# Mus musculus Nckap5l – Nck-associated protein 5-like

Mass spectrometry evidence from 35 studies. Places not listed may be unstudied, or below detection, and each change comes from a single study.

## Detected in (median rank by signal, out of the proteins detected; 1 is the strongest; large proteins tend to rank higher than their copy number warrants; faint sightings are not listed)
• cardiomyocytes [no. 600 of 910 (1 study)]
• E0771 cells [no. 1900 of 6000 (1 study)]
• BV-2 cells [no. 2500 of 6100 (4 studies, 1400 to 3800)]
• immortalized bone marrow-derived macrophages [no. 3000 of 6300 (1 study)]
• naive CD4+ T cells [no. 2700 of 4500 (1 study)]
• B16-F10 cells [no. 4100 of 7400 (1 study)]
• B16 cells [no. 3700 of 5600 (1 study)]
• IMG microglial cells [no. 4400 of 7700 (2 studies, 4300 to 4400)]
• small intestine [no. 4300 of 6900 (1 study)]
• CD8+ T cells [no. 4600 of 7900 (1 study)]
• CD4+ T cells [no. 4400 of 7100 (1 study)]
• mast cells [no. 4400 of 6600 (1 study)]
• cortical neurons [no. 5100 of 8600 (1 study)]
• cerebral cortex [no. 5400 of 8600 (1 study)]
• striatum [no. 6000 of 8800 (1 study)]
• glomeruli [no. 6700 of 9700 (1 study)]

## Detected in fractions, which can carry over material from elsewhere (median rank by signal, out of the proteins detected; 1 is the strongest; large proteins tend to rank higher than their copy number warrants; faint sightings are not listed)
• cerebellum, synaptic membranes [no. 810 of 3000 (1 study)]

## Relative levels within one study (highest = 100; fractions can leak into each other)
• BV-2 cells 100, microglia 23, cultured microglia 1

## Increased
• 50 nM rapamycin (40 h) vs DMSO in Ctu1 knockout cells [mouse EPP2 pancreatic cancer cells with doxycycline-induced Cas9]: 3.7× (n=5)
• LPS (24 h) vs untreated, in wild type cells [immortalized adult-derived mouse microglial (IMG) cells]: 1.9× (n=3)
• LPS (24 h) vs untreated, in Kdm5b knockout cells [immortalized adult-derived mouse microglial (IMG) cells]: 1.6× (n=3)
• Pam3CSK4 priming then transfected Kdo2-lipid A vs untreated [immortalized bone-marrow-derived macrophages from mice]: quantified only in Primed + Kdo2 (n=3)
• Pam3CSK4 priming then transfected lipid IVa vs untreated [immortalized bone-marrow-derived macrophages from mice]: quantified only in Primed + IVa (n=3)
• LPS (24 h) vs untreated [immortalized mouse macrophages (wild type)]: 1.9× (n=3)
• LPS (24 h) vs untreated, in MARCKS knockout cells [immortalized mouse macrophages with CRISPR MARCKS knockout]: 1.7× (n=3)
• osmotic stress (sucrose 450 mosm/L, 24 h) vs control medium, both mock transfected [mouse embryonic fibroblast (MEF) cells]: 3.2× (n=5)
• osmotic stress (sucrose 450 mosm/L, 24 h) vs control medium, both Bpgm knockdown [mouse embryonic fibroblast (MEF) cells]: 3× (n=5)
• Psmb7 knockout vs ROSA control knockout, untreated [RAW264.7-Dox-Cas9 mouse macrophage cells with Cas9 induced by doxycycline]: 4.5× (n=3)
• Psmb7 knockout vs ROSA control knockout, both stimulated with LPS [RAW264.7-Dox-Cas9 mouse macrophage cells with Cas9 induced by doxycycline]: 2.9× (n=3)
• LPS vs untreated, in ROSA control knockout cells [RAW264.7-Dox-Cas9 mouse macrophage cells with Cas9 induced by doxycycline]: 2.4× (n=3)

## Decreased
• Ybx1 shRNA knockdown vs non-targeting shRNA [mouse Ba/F3 pro-B cells expressing JAK2 V617F]: 1.7× (n=4)
• PD184352 (2 uM) vs no inhibitor, both GP33-stimulated for 24 h [CD8 T cells sorted from lymph nodes of P14 TCR-transgenic mice after in vitro peptide stimulation]: 2.4× (n=3)
• Slc6a6 (TauT) knockout vs wild type [Lin-negative leukemia stem cells sorted from spleens of leukemic mice]: 1.8× (n=5)
• Ndufs4 knockout vs non-targeting control [allograft tumors of mouse melanoma cells grown in C57BL/6 mice]: 3.3× (n=4)

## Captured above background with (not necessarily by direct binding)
• Homer1 intrabody-TurboID vs control TurboID [biotinylated proteins captured from hippocampal CA1 pyramidal neurons of mice]: 3.5× (n=4)
• BIN1 isoform 1-TurboID vs cytosolic TurboID proximity labeling [streptavidin pull-downs of TurboID-biotinylated proteins from mouse N2a neuroblastoma cells stably expressing TurboID, labelled with 50 µM biotin for 30 min]: 2.3× (n=3)

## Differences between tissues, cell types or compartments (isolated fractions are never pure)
• cerebellum vs hippocampus, males [Mus musculus synaptic membranes]: 2.4× higher (n=4)

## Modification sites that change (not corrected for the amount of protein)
• S1280 phosphorylation (Q6GQX2): EPO vs untreated, wild-type JAK2 [mouse Ba/F3 pro-B cells expressing JAK2]: 2× higher (n=4)
• S1280 phosphorylation (Q6GQX2): ruxolitinib and EPO vs EPO alone, wild-type JAK2 [mouse Ba/F3 pro-B cells expressing JAK2]: quantified only in WT EPO (n=4)
• S436 phosphorylation (Q6GQX2): high KCl (56 mM, 5 min) vs low KCl (5.6 mM, 5 min) [cultured hippocampal neurons from mouse embryos (DIV21)]: 1.4× lower (n=4)
• S473 phosphorylation (Q6GQX2): chronic insulin vs untreated, both insulin-stimulated [mouse 3T3-L1 adipocytes differentiated in culture]: 1.6× higher (n=4)
• S489 phosphorylation (Q6GQX2): chronic insulin vs untreated, both insulin-stimulated [mouse 3T3-L1 adipocytes differentiated in culture]: 3.6× higher (n=4)
• S489 phosphorylation (Q6GQX2): TNF vs untreated, both insulin-stimulated [mouse 3T3-L1 adipocytes differentiated in culture]: 3.4× higher (n=4)
• S489 phosphorylation (Q6GQX2): HBSS starvation (1 h) vs fed DMEM, in ULK1-re-expressing cells [ULK1/ULK2 double knockout mouse embryonic fibroblasts]: 1.5× higher (n=5)
• S492 phosphorylation (Q6GQX2): chronic insulin vs untreated, both insulin-stimulated [mouse 3T3-L1 adipocytes differentiated in culture]: 1.7× higher (n=4)
• S492 phosphorylation (Q6GQX2): JAK2 V617F vs wild-type JAK2, both untreated [mouse Ba/F3 pro-B cells expressing JAK2]: quantified only in WT untreated (n=4)
• S494 phosphorylation (Q6GQX2): high KCl (56 mM, 5 min) vs low KCl (5.6 mM, 5 min) [cultured hippocampal neurons from mouse embryos (DIV21)]: 1.6× lower (n=4)
• S760 phosphorylation (Q6GQX2): insulin (100 nM, 10 min) vs no insulin, in control cells [mouse 3T3-L1 adipocytes differentiated in culture]: quantified only in control insulin (n=6)
• S760 phosphorylation (Q6GQX2): insulin (100 nM, 10 min) vs no insulin, in MPQ-treated cells [mouse 3T3-L1 adipocytes differentiated in culture]: quantified only in MPQ insulin (n=4)